## Proteins of the European flounder (Platichthys flesus) liver after one month of caging in estuaries (1 to 307 of 1538)

European flounder caught in the Canche estuary were held in cages for a month at estuarine sites, then their livers were sampled. Encagement is a field method in ecotoxicology that exposes fish of known origin to the local water and pollutants at each site. Peptides were matched against the predicted proteins of a related flatfish, the olive flounder Paralichthys olivaceus, so protein names come from that species.

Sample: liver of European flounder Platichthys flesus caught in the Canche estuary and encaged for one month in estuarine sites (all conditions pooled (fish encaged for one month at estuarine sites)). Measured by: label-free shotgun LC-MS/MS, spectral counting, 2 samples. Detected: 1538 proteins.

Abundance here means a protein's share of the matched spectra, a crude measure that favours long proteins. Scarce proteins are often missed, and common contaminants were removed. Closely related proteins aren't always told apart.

rank	gene or accession	name	abundance (%)	seen in
1	XP_019965179.1	actin, cytoplasmic 1	2.1	2/2
2	XP_019941213.1	clathrin heavy chain 1 isoform X1	1.6	2/2
3	XP_019954766.1	betaine--homocysteine S-methyltransferase 1-like	1.3	2/2
4	XP_019937416.1	78 kDa glucose-regulated protein	1.2	2/2
5	XP_019960707.1	ATP synthase subunit beta, mitochondrial	1.1	2/2
6	XP_019938702.1	glutamate dehydrogenase, mitochondrial	0.98	2/2
7	XP_019939784.1	protein disulfide-isomerase	0.94	2/2
8	XP_019939720.1	tubulin beta-1 chain-like	0.9	2/2
9	XP_019960197.1	elongation factor 1-alpha	0.9	2/2
10	XP_019944784.1	keratin, type II cytoskeletal 8-like	0.89	2/2
11	XP_019941072.1	heat shock cognate 70 kDa protein	0.81	2/2
12	XP_019967811.1	tubulin alpha chain-like	0.76	2/2
13	XP_019948650.1	glyceraldehyde-3-phosphate dehydrogenase	0.72	2/2
14	XP_019951111.1	pyruvate carboxylase, mitochondrial isoform X1	0.68	2/2
15	XP_019953264.1	S-adenosylmethionine synthase-like	0.65	2/2
16	XP_019934531.1	endoplasmin	0.62	2/2
17	XP_019953144.1	heat shock protein HSP 90-beta	0.6	2/2
18	XP_019935106.1	histidine ammonia-lyase	0.6	2/2
19	XP_019959515.1	serine--pyruvate aminotransferase-like	0.57	2/2
20	XP_019950077.1	hemoglobin subunit beta-A-like	0.5	2/2
21	XP_019959649.1	sodium/potassium-transporting ATPase subunit alpha-1	0.5	2/2
22	XP_019944878.1	keratin, type I cytoskeletal 18-like	0.49	2/2
23	XP_019942416.1	dolichyl-diphosphooligosaccharide--protein glycosyltransferase subunit 1	0.49	2/2
24	XP_019941003.1	fructose-bisphosphate aldolase B	0.48	2/2
25	XP_019934873.1	catalase	0.47	2/2
26	XP_019967225.1	adenosylhomocysteinase	0.47	2/2
27	XP_019938132.1	dimethylglycine dehydrogenase, mitochondrial	0.45	2/2
28	XP_019937543.1	fructose-1,6-bisphosphatase 1-like	0.42	2/2
29	XP_019943150.1	phosphoenolpyruvate carboxykinase	0.42	2/2
30	XP_019947796.1	staphylococcal nuclease domain-containing protein 1	0.41	2/2
31	XP_019953732.1	glycogen phosphorylase, liver form	0.39	2/2
32	XP_019936534.1	elongation factor 2-like	0.38	2/2
33	XP_019960509.1	phenylalanine-4-hydroxylase	0.38	2/2
34	XP_019936686.1	4-trimethylaminobutyraldehyde dehydrogenase	0.37	2/2
35	XP_019955724.1	eukaryotic initiation factor 4A-I	0.35	2/2
36	XP_019956563.1	AP-1 complex subunit beta-1 isoform X1	0.35	2/2
37	XP_019937304.1	sarcosine dehydrogenase, mitochondrial	0.34	2/2
38	XP_019954440.1	coatomer subunit beta	0.33	2/2
39	XP_019936502.1	vigilin	0.33	2/2
40	XP_019941612.1	4-hydroxyphenylpyruvate dioxygenase	0.33	2/2
41	XP_019946835.1	malate dehydrogenase, mitochondrial	0.32	2/2
42	XP_019948615.1	flotillin-1-like	0.31	2/2
43	XP_019965299.1	malate dehydrogenase, cytoplasmic-like	0.31	2/2
44	XP_019944622.1	filamin-A-like isoform X1	0.31	2/2
45	XP_019956568.1	transitional endoplasmic reticulum ATPase	0.3	2/2
46	XP_019934921.1	protein disulfide-isomerase A3	0.3	2/2
47	XP_019959522.1	alpha-actinin-4-like isoform X2	0.3	2/2
48	XP_019958513.1	AP-2 complex subunit alpha-1 isoform X1	0.3	2/2
49	XP_019966713.1	myosin-9-like, partial	0.3	2/2
50	XP_019949316.1	U5 small nuclear ribonucleoprotein 200 kDa helicase	0.3	2/2
51	XP_019946988.1	aldehyde dehydrogenase, mitochondrial	0.29	2/2
52	XP_019936725.1	stress-70 protein, mitochondrial	0.29	2/2
53	XP_019942808.1	homogentisate 1,2-dioxygenase	0.29	2/2
54	XP_019935161.1	fumarylacetoacetase	0.29	2/2
55	XP_019954733.1	ATP synthase subunit alpha, mitochondrial-like	0.29	2/2
56	XP_019944917.1	alpha-enolase isoform X2	0.29	2/2
57	XP_019966248.1	methylmalonate-semialdehyde dehydrogenase [acylating], mitochondrial-like	0.29	2/2
58	XP_019966793.1	bile salt export pump-like	0.29	2/2
59	XP_019942037.1	cytosolic 10-formyltetrahydrofolate dehydrogenase-like	0.28	2/2
60	XP_019963828.1	aspartate aminotransferase, cytoplasmic-like	0.28	2/2
61	XP_019936908.1	calreticulin-like	0.28	2/2
62	XP_019962168.1	ubiquitin-40S ribosomal protein S27a	0.28	2/2
63	XP_019956557.1	ras GTPase-activating-like protein IQGAP2 isoform X1	0.27	2/2
64	XP_019948387.1	fatty acid-binding protein 10-A, liver basic-like	0.27	2/2
65	XP_019942718.1	urocanate hydratase	0.27	2/2
66	XP_019941276.1	flotillin-2 isoform X1	0.27	2/2
67	XP_019966951.1	calreticulin-like	0.27	2/2
68	XP_019943063.1	alanine aminotransferase 2-like	0.27	2/2
69	XP_019941289.1	dolichyl-diphosphooligosaccharide--protein glycosyltransferase subunit STT3A	0.27	2/2
70	XP_019966803.1	actin, non-muscle 6.2	0.26	2/2
71	XP_019943809.1	pre-mRNA-processing-splicing factor 8	0.26	2/2
72	XP_019950285.1	60S ribosomal protein L3	0.26	2/2
73	XP_019941431.1	ADP/ATP translocase 2	0.25	2/2
74	XP_019954926.1	7-alpha-hydroxycholest-4-en-3-one 12-alpha-hydroxylase-like	0.25	2/2
75	XP_019965415.1	AP-2 complex subunit mu isoform X1	0.24	2/2
76	XP_019954768.1	betaine--homocysteine S-methyltransferase 1	0.24	2/2
77	XP_019961403.1	60 kDa heat shock protein, mitochondrial	0.24	2/2
78	XP_019963744.1	coatomer subunit alpha	0.23	2/2
79	XP_019941675.1	beta-glucuronidase	0.23	2/2
80	XP_019966101.1	40S ribosomal protein S4, partial	0.23	2/2
81	XP_019959521.1	alpha-actinin-4-like isoform X1	0.23	2/2
82	XP_019964456.1	receptor of activated protein C kinase 1	0.23	2/2
83	XP_019954112.1	phosphoglucomutase-1	0.23	2/2
84	XP_019942341.1	dolichyl-diphosphooligosaccharide--protein glycosyltransferase subunit 2 isoform X1	0.23	2/2
85	XP_019946830.1	rRNA 2'-O-methyltransferase fibrillarin	0.22	2/2
86	XP_019937612.1	sarcoplasmic/endoplasmic reticulum calcium ATPase 2	0.21	2/2
87	XP_019968155.1	ATP-dependent RNA helicase DDX39A	0.21	2/2
88	XP_019947364.1	voltage-dependent anion-selective channel protein 2	0.21	2/2
89	XP_019942633.1	succinate--CoA ligase	0.21	2/2
90	XP_019967491.1	multifunctional protein ADE2 isoform X1	0.21	2/2
91	XP_019957419.1	40S ribosomal protein S2	0.21	2/2
92	XP_019951310.1	V-type proton ATPase subunit B, brain isoform	0.2	2/2
93	XP_019964927.1	40S ribosomal protein S8	0.2	2/2
94	XP_019954015.1	nucleolin	0.2	2/2
95	XP_019953604.1	trifunctional enzyme subunit alpha, mitochondrial	0.2	2/2
96	XP_019954823.1	putative aminopeptidase W07G4.4	0.19	2/2
97	XP_019946869.1	polyadenylate-binding protein 1-like	0.19	2/2
98	XP_019946986.1	dihydropyrimidinase	0.19	2/2
99	XP_019944523.1	serine hydroxymethyltransferase, mitochondrial-like	0.19	2/2
100	XP_019965662.1	histone H2B 1/2	0.19	2/2
101	XP_019951845.1	transketolase-like	0.19	2/2
102	XP_019955672.1	ras-related protein Rab-1A-like	0.19	2/2
103	XP_019944193.1	1,4-alpha-glucan-branching enzyme	0.18	2/2
104	XP_019945094.1	dolichyl-diphosphooligosaccharide--protein glycosyltransferase 48 kDa subunit	0.18	2/2
105	XP_019947909.1	coatomer subunit gamma-2	0.18	2/2
106	XP_019956769.1	40S ribosomal protein S3a	0.18	2/2
107	XP_019944495.1	ribosome-binding protein 1	0.18	2/2
108	XP_019936848.1	cystathionine gamma-lyase	0.18	2/2
109	XP_019943956.1	serine/threonine-protein phosphatase 2A 65 kDa regulatory subunit A beta isoform	0.17	2/2
110	XP_019940417.1	alcohol dehydrogenase 1-like	0.17	2/2
111	XP_019966164.1	filamin-B-like, partial	0.17	2/2
112	XP_019938895.1	neutral alpha-glucosidase AB isoform X1	0.17	2/2
113	XP_019955110.1	transaldolase	0.17	2/2
114	XP_019942463.1	protein transport protein Sec61 subunit alpha-like	0.17	2/2
115	XP_019965447.1	collagen alpha-1(VI) chain	0.17	2/2
116	XP_019935331.1	AP-2 complex subunit alpha-2	0.17	2/2
117	XP_019935708.1	vacuolar protein sorting-associated protein 35	0.17	2/2
118	XP_019937832.1	elongation factor 1-gamma isoform X1	0.17	2/2
119	XP_019936224.1	60S ribosomal protein L5	0.16	2/2
120	XP_019963319.1	coatomer subunit beta'	0.16	2/2
121	XP_019957559.1	polyadenylate-binding protein 1	0.16	2/2
122	XP_019964581.1	probable imidazolonepropionase	0.16	2/2
123	XP_019965298.1	UTP--glucose-1-phosphate uridylyltransferase-like	0.16	2/2
124	XP_019954439.1	aspartate aminotransferase, mitochondrial	0.16	2/2
125	XP_019965220.1	tyrosine aminotransferase	0.16	2/2
126	XP_019956049.1	microsomal triglyceride transfer protein large subunit	0.16	2/2
127	XP_019936783.1	serine--pyruvate aminotransferase	0.16	2/2
128	XP_019957072.1	myosin heavy chain, fast skeletal muscle-like	0.16	1/2
129	XP_019949815.1	116 kDa U5 small nuclear ribonucleoprotein component	0.16	2/2
130	XP_019950723.1	26S proteasome non-ATPase regulatory subunit 2	0.15	2/2
131	XP_019958675.1	eukaryotic translation initiation factor 3 subunit B	0.15	2/2
132	XP_019953276.1	transmembrane emp24 domain-containing protein 10	0.15	2/2
133	XP_019960769.1	14-3-3 protein beta/alpha-1	0.15	2/2
134	XP_019959446.1	ATP-dependent RNA helicase DDX3X-like isoform X1	0.15	2/2
135	XP_019936231.1	peroxiredoxin-6-like	0.14	2/2
136	XP_019945431.1	3-hydroxyanthranilate 3,4-dioxygenase	0.14	2/2
137	XP_019937571.1	60S ribosomal protein L7a	0.14	2/2
138	XP_019947586.1	scavenger receptor cysteine-rich type 1 protein M130-like isoform X1	0.14	2/2
139	XP_019964411.1	peptidyl-prolyl cis-trans isomerase-like	0.14	2/2
140	XP_019957229.1	glycerate kinase	0.14	2/2
141	XP_019964664.1	40S ribosomal protein S16	0.14	2/2
142	XP_019936595.1	hypoxanthine-guanine phosphoribosyltransferase	0.14	2/2
143	XP_019934452.1	60S ribosomal protein L4	0.14	2/2
144	XP_019968771.1	60S ribosomal protein L15	0.14	2/2
145	XP_019955925.1	60S ribosomal protein L9	0.14	2/2
146	XP_019939804.1	complement C3-like	0.14	2/2
147	XP_019966905.1	probable serine carboxypeptidase CPVL	0.14	2/2
148	XP_019950157.1	40S ribosomal protein S11	0.14	2/2
149	XP_019947317.1	aldehyde dehydrogenase family 8 member A1	0.14	2/2
150	XP_019943062.1	protein disulfide-isomerase A4	0.14	2/2
151	XP_019951342.1	T-complex protein 1 subunit eta isoform X1	0.13	2/2
152	XP_019949442.1	adenosine kinase-like isoform X1	0.13	2/2
153	XP_019955926.1	LOW QUALITY PROTEIN: UDP-glucose 6-dehydrogenase	0.13	2/2
154	XP_019951731.1	ubiquitin-like modifier-activating enzyme 1	0.13	2/2
155	XP_019949088.1	40S ribosomal protein S19	0.13	2/2
156	XP_019969345.1	major vault protein-like, partial	0.13	2/2
157	XP_019960976.1	4-hydroxyphenylpyruvate dioxygenase	0.13	2/2
158	XP_019962924.1	spectrin alpha chain, non-erythrocytic 1, partial	0.13	2/2
159	XP_019965442.1	H/ACA ribonucleoprotein complex subunit 4	0.13	2/2
160	XP_019941327.1	peroxiredoxin-4	0.13	2/2
161	XP_019941074.1	histone H2B 5	0.13	1/2
162	XP_019933586.1	histone H4, partial	0.13	2/2
163	XP_019957291.1	alpha-enolase-like	0.13	2/2
164	XP_019955399.1	mitochondrial 10-formyltetrahydrofolate dehydrogenase	0.13	2/2
165	XP_019967023.1	40S ribosomal protein S14	0.13	2/2
166	XP_019968344.1	phosphotriesterase-related protein	0.13	2/2
167	XP_019955539.1	rab GDP dissociation inhibitor beta-like	0.13	2/2
168	XP_019949232.1	eIF-2-alpha kinase activator GCN1	0.13	2/2
169	XP_019955633.1	cytoplasmic aconitate hydratase	0.13	2/2
170	XP_019953230.1	protein disulfide-isomerase A6 isoform X1	0.12	2/2
171	XP_019955985.1	pre-mRNA-splicing factor ATP-dependent RNA helicase DHX15	0.12	2/2
172	XP_019968726.1	2-amino-3-ketobutyrate coenzyme A ligase, mitochondrial	0.12	2/2
173	XP_019960150.1	splicing factor 3B subunit 3	0.12	2/2
174	XP_019959036.1	heterogeneous nuclear ribonucleoprotein K isoform X1	0.12	2/2
175	XP_019964599.1	actin-related protein 2	0.12	2/2
176	XP_019945090.1	60S ribosomal protein L10a	0.12	2/2
177	XP_019950715.1	coatomer subunit delta isoform X1	0.12	2/2
178	XP_019956206.1	60S ribosomal protein L8	0.12	2/2
179	XP_019945774.1	aspartate--tRNA ligase, cytoplasmic	0.12	2/2
180	XP_019956919.1	annexin A10	0.12	2/2
181	XP_019941680.1	V-type proton ATPase catalytic subunit A-like	0.12	2/2
182	XP_019958780.1	heat shock 70 kDa protein 4	0.12	2/2
183	XP_019964510.1	glutaryl-CoA dehydrogenase, mitochondrial-like isoform X1	0.12	2/2
184	XP_019962917.1	far upstream element-binding protein 1 isoform X7	0.12	1/2
185	XP_019963310.1	fatty acid synthase-like	0.12	2/2
186	XP_019960024.1	60S ribosomal protein L23	0.12	2/2
187	XP_019941634.1	phosphoglycerate kinase 1	0.12	2/2
188	XP_019951675.1	eukaryotic translation initiation factor 3 subunit L isoform X1	0.12	2/2
189	XP_019961698.1	retinol dehydrogenase 3-like	0.12	2/2
190	XP_019965427.1	isocitrate dehydrogenase	0.12	2/2
191	XP_019955989.1	glyoxylate reductase/hydroxypyruvate reductase-like	0.12	2/2
192	XP_019936567.1	lamin-B2	0.12	2/2
193	XP_019965995.1	C-1-tetrahydrofolate synthase, cytoplasmic-like	0.12	2/2
194	XP_019955080.1	DNA damage-binding protein 1	0.12	2/2
195	XP_019960196.1	elongation factor 1-alpha-like	0.11	2/2
196	XP_019955432.1	26S protease regulatory subunit 7	0.11	2/2
197	XP_019969274.1	cathepsin D-like	0.11	2/2
198	XP_019963760.1	fatty acid-binding protein, brain	0.11	2/2
199	XP_019955230.1	catenin alpha-1-like	0.11	2/2
200	XP_019957935.1	tubulin beta-4B chain	0.11	2/2
201	XP_019954365.1	actin, alpha skeletal muscle	0.11	1/2
202	XP_019948668.1	triosephosphate isomerase	0.11	2/2
203	XP_019941337.1	apoptosis-inducing factor 1, mitochondrial isoform X1	0.11	2/2
204	XP_019937645.1	NAD(P) transhydrogenase, mitochondrial-like	0.11	2/2
205	XP_019936982.1	calreticulin-like	0.11	2/2
206	XP_019938008.1	alanine--glyoxylate aminotransferase 2, mitochondrial	0.11	2/2
207	XP_019947017.1	eukaryotic translation initiation factor 3 subunit E-A	0.11	2/2
208	XP_019943990.1	kynurenine 3-monooxygenase	0.11	2/2
209	XP_019935981.1	uricase-like	0.11	2/2
210	XP_019969058.1	delta-1-pyrroline-5-carboxylate dehydrogenase, mitochondrial, partial	0.11	2/2
211	XP_019965815.1	calnexin-like	0.11	2/2
212	XP_019969491.1	glyceraldehyde-3-phosphate dehydrogenase	0.11	2/2
213	XP_019943249.1	leukocyte elastase inhibitor-like	0.11	2/2
214	XP_019965767.1	far upstream element-binding protein 3-like, partial	0.11	2/2
215	XP_019966041.1	collagen alpha-2(VI) chain isoform X1	0.11	2/2
216	XP_019962024.1	40S ribosomal protein S18	0.11	2/2
217	XP_019940301.1	CAAX prenyl protease 1 homolog	0.11	2/2
218	XP_019967511.1	40S ribosomal protein SA isoform X1	0.11	2/2
219	XP_019934972.1	peptidyl-prolyl cis-trans isomerase B isoform X1	0.11	2/2
220	XP_019936630.1	26S proteasome non-ATPase regulatory subunit 1	0.11	2/2
221	XP_019946535.1	60S ribosomal protein L14	0.11	2/2
222	XP_019956846.1	mitochondrial uncoupling protein 2-like	0.11	2/2
223	XP_019943124.1	T-complex protein 1 subunit epsilon	0.11	2/2
224	XP_019951895.1	proliferation-associated protein 2G4-like	0.11	2/2
225	XP_019942643.1	60S acidic ribosomal protein P0 isoform X1	0.11	2/2
226	XP_019958527.1	protein arginine N-methyltransferase 1 isoform X1	0.11	2/2
227	XP_019969068.1	selenium-binding protein 1	0.11	2/2
228	XP_019938801.1	histone H3.3	0.11	2/2
229	XP_019942682.1	cytochrome b-c1 complex subunit 1, mitochondrial	0.11	2/2
230	XP_019969265.1	T-complex protein 1 subunit gamma, partial	0.1	2/2
231	XP_019954725.1	60S ribosomal protein L6	0.1	2/2
232	XP_019935863.1	LOW QUALITY PROTEIN: xaa-Pro dipeptidase	0.1	2/2
233	XP_019958526.1	4-aminobutyrate aminotransferase, mitochondrial	0.1	2/2
234	XP_019946836.1	succinate dehydrogenase [ubiquinone] flavoprotein subunit, mitochondrial	0.1	2/2
235	XP_019942304.1	nucleolar protein 56	0.1	2/2
236	XP_019951693.1	glycerol-3-phosphate dehydrogenase	0.1	2/2
237	XP_019937257.1	alcohol dehydrogenase class-3	0.1	2/2
238	XP_019944156.1	2-oxoisovalerate dehydrogenase subunit alpha, mitochondrial	0.1	2/2
239	XP_019953565.1	cytoplasmic dynein 1 heavy chain 1	0.099	2/2
240	XP_019952707.1	dipeptidyl peptidase 3 isoform X1	0.099	2/2
241	XP_019951609.1	prolow-density lipoprotein receptor-related protein 1 isoform X4	0.098	2/2
242	XP_019965939.1	heterogeneous nuclear ribonucleoprotein L-like	0.097	2/2
243	XP_019939956.1	bifunctional UDP-N-acetylglucosamine 2-epimerase/N-acetylmannosamine kinase isoform X1	0.097	2/2
244	XP_019948966.1	26S protease regulatory subunit 6B isoform X1	0.096	2/2
245	XP_019961599.1	serine hydroxymethyltransferase, cytosolic isoform X1	0.096	2/2
246	XP_019948371.1	transmembrane 9 superfamily member 3	0.096	2/2
247	XP_019947993.1	sorting nexin-5	0.096	2/2
248	XP_019939723.1	LOW QUALITY PROTEIN: nodal modulator 1-like	0.095	2/2
249	XP_019938362.1	fatty acid synthase-like	0.095	2/2
250	XP_019943845.1	heterogeneous nuclear ribonucleoprotein U-like protein 1	0.094	2/2
251	XP_019960913.1	asparagine--tRNA ligase, cytoplasmic isoform X1	0.094	2/2
252	XP_019935573.1	bifunctional glutamate/proline--tRNA ligase isoform X1	0.094	2/2
253	XP_019947432.1	heat shock protein HSP 90-alpha	0.094	2/2
254	XP_019951688.1	heterogeneous nuclear ribonucleoprotein A1-like isoform X2	0.094	2/2
255	XP_019953119.1	eukaryotic translation initiation factor 2 subunit 1	0.093	2/2
256	XP_019962886.1	far upstream element-binding protein 1 isoform X3	0.093	1/2
257	XP_019967638.1	alanine--tRNA ligase, cytoplasmic-like	0.093	2/2
258	XP_019966250.1	maleylacetoacetate isomerase isoform X1	0.093	2/2
259	XP_019952090.1	isoleucine--tRNA ligase, cytoplasmic	0.093	2/2
260	XP_019963799.1	heterogeneous nuclear ribonucleoprotein A/B-like isoform X1	0.092	2/2
261	XP_019968448.1	T-complex protein 1 subunit delta	0.092	2/2
262	XP_019959487.1	NADH-ubiquinone oxidoreductase 75 kDa subunit, mitochondrial-like	0.092	2/2
263	XP_019953314.1	T-complex protein 1 subunit alpha	0.092	2/2
264	XP_019963180.1	eukaryotic translation initiation factor 3 subunit C isoform X1	0.091	2/2
265	XP_019937995.1	surfeit locus protein 4	0.091	2/2
266	XP_019951939.1	erlin-1	0.091	2/2
267	XP_019965504.1	dihydropyrimidinase-related protein 2	0.091	2/2
268	XP_019936576.1	fumarate hydratase, mitochondrial	0.09	2/2
269	XP_019940804.1	60S ribosomal protein L13a isoform X1	0.09	2/2
270	XP_019940763.1	histidine--tRNA ligase, cytoplasmic isoform X1	0.09	2/2
271	XP_019945997.1	eukaryotic translation initiation factor 3 subunit I	0.089	2/2
272	XP_019947039.1	40S ribosomal protein S12	0.089	2/2
273	XP_019935873.1	cathepsin B-like	0.089	2/2
274	XP_019940692.1	glycine N-methyltransferase	0.089	2/2
275	XP_019944888.1	intermediate filament protein ON3-like	0.089	2/2
276	XP_019955526.1	phosphate carrier protein, mitochondrial isoform X1	0.088	2/2
277	XP_019939635.1	far upstream element-binding protein 2-like	0.088	2/2
278	XP_019949074.1	electron transfer flavoprotein subunit beta	0.088	2/2
279	XP_019958954.1	cystathionine beta-synthase-like	0.088	2/2
280	XP_019949883.1	prohibitin isoform X1	0.088	2/2
281	XP_019968127.1	filamin-B-like	0.087	2/2
282	XP_019938450.1	nucleoside diphosphate kinase A2-like	0.087	2/2
283	XP_019956165.1	protein disulfide-isomerase A5	0.087	2/2
284	XP_019969404.1	transmembrane emp24 domain-containing protein 9-like	0.087	2/2
285	XP_019941222.1	rabankyrin-5 isoform X1	0.086	2/2
286	XP_019962884.1	40S ribosomal protein S3-like	0.086	2/2
287	XP_019940472.1	actin, alpha cardiac-like	0.086	1/2
288	XP_019952735.1	septin-8-A	0.086	2/2
289	XP_019934438.1	sorting nexin-1-like	0.085	2/2
290	XP_019939808.1	peroxiredoxin-2	0.085	2/2
291	XP_019964578.1	ras-related protein Rab-2A	0.085	2/2
292	XP_019954792.1	glycine dehydrogenase (decarboxylating), mitochondrial	0.085	2/2
293	XP_019961736.1	leukotriene A-4 hydrolase	0.084	2/2
294	XP_019944758.1	guanine nucleotide-binding protein G(I)/G(S)/G(T) subunit beta-1	0.084	2/2
295	XP_019950556.1	clathrin heavy chain 1-like isoform X1	0.084	2/2
296	XP_019936485.1	alpha-aminoadipic semialdehyde dehydrogenase	0.084	2/2
297	XP_019944620.1	6-phosphogluconate dehydrogenase, decarboxylating	0.084	2/2
298	XP_019951729.1	rho-related GTP-binding protein RhoA-D	0.084	2/2
299	XP_019953282.1	solute carrier family 22 member 16	0.083	2/2
300	XP_019965890.1	ferritin, middle subunit	0.083	2/2
301	XP_019947774.1	decorin-like	0.083	2/2
302	XP_019965563.1	ADP-ribosylation factor 1-like	0.082	2/2
303	XP_019967544.1	trifunctional enzyme subunit beta, mitochondrial	0.082	2/2
304	XP_019941256.1	spectrin beta chain, non-erythrocytic 1-like isoform X1	0.082	2/2
305	XP_019957533.1	60S ribosomal protein L30	0.081	2/2
306	XP_019960205.1	60S ribosomal protein L11	0.081	2/2
307	XP_019960923.1	quinone oxidoreductase	0.081	2/2

Near the top are hepatic enzymes of methyl-group and one-carbon metabolism (betaine-homocysteine S-methyltransferase, S-adenosylmethionine synthase, adenosylhomocysteinase, dimethylglycine and sarcosine dehydrogenases), of gluconeogenesis (pyruvate carboxylase, phosphoenolpyruvate carboxykinase, fructose-1,6-bisphosphatase) and of amino acid breakdown (histidine ammonia-lyase, phenylalanine-4-hydroxylase, 4-hydroxyphenylpyruvate dioxygenase). Hemoglobin reflects blood retained in the liver. Spectral counts tend to favour large proteins such as clathrin heavy chain, so ranks overstate their amounts relative to small proteins.